## Cer 18:1;O2/24:3

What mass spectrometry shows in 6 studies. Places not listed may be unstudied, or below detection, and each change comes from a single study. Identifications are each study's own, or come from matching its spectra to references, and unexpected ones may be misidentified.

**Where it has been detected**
* basal ganglia (Mus musculus): 2 studies
* cerebellum (Mus musculus): 2 studies
* cerebral cortex (Mus musculus): 2 studies
* hippocampus (Mus musculus): 2 studies
* hypothalamus (Mus musculus): 2 studies
* medulla (Mus musculus): 2 studies
* midbrain (Mus musculus): 2 studies
* pons (Mus musculus): 2 studies
* thalamus (Mus musculus): 2 studies
* skeletal muscle (Danio rerio): 1 study
* bone (Homo sapiens): 1 study
* liver (Mus musculus): 1 study
* olfactory bulb (Mus musculus): 1 study
* lung (Mus musculus): 1 study

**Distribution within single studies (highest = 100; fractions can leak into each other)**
* Mus musculus: thalamus 100, hypothalamus 85, basal ganglia 76, midbrain 70, down to olfactory bulb 6

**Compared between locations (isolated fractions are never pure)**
* cerebellum vs cerebral cortex — brain regions of 92-week-old wild-type C57BL/6N mice — 2.3-fold lower (n=16)
* hippocampus vs cerebral cortex — brain regions of 92-week-old wild-type C57BL/6N mice — 2.2-fold lower (n=16)
* olfactory bulb vs cerebral cortex — brain regions of 92-week-old wild-type C57BL/6N mice — 7.2-fold lower (n=15)